== SPAC9.07c Uncharacterized GTP-binding protein C9.07c, Schizosaccharomyces pombe ==

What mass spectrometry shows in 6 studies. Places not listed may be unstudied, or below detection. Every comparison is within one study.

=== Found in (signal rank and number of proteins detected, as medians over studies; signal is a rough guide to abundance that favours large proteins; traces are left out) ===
- cultured cells | rank 610 of 2400 (3 studies, 560 to 790)

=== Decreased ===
- phosphate-free medium for 4 h vs before starvation — Schizosaccharomyces pombe whole-cell lysates — 1.4×
- phosphate-free medium for 8 h vs before starvation — Schizosaccharomyces pombe whole-cell lysates — 2.2×
- phosphate-free medium for 12 h vs before starvation — Schizosaccharomyces pombe whole-cell lysates — 2.8×
- phosphate-free medium for 24 h vs before starvation — Schizosaccharomyces pombe whole-cell lysates — 4×

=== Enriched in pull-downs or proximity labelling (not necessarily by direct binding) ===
- Hap2-GFP pull-down vs untagged control — anti-GFP pull-downs from fission yeast cells — quantified only in Hap2-GFP bait (n=3)
- Epe1-GFP pull-down vs untagged control — anti-GFP pull-downs from Schizosaccharomyces pombe cells — 6× (n=3)